**Fuom – L-fucose mutarotase in Rattus norvegicus**

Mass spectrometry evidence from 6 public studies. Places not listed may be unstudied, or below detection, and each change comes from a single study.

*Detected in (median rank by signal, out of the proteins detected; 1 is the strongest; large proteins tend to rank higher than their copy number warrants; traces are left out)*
* PC12 cells; no. 2600 of 3900 (1 study)
* kidney; no. 3700 of 7300 (3 studies, 1500 to 3900)

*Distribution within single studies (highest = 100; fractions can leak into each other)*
* kidney 100, skeletal muscle 15, lung 11, testis 2

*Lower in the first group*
* colonic epithelial cells isolated from male Wistar Munich rats; bile acid diet (1% w/w, 10 days) vs control diet: 1.5× (n=5)
* neonatal rat ventricular myocytes in culture; Tbx18 transduction vs GFP transduction: 1.7× (n=5)

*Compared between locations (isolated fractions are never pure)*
* Rattus norvegicus; lung vs kidney: 10× lower (n=4)
* Rattus norvegicus; leg muscle vs kidney: 5.9× lower (n=4)
* Rattus norvegicus; testis vs kidney: 42× lower (n=4)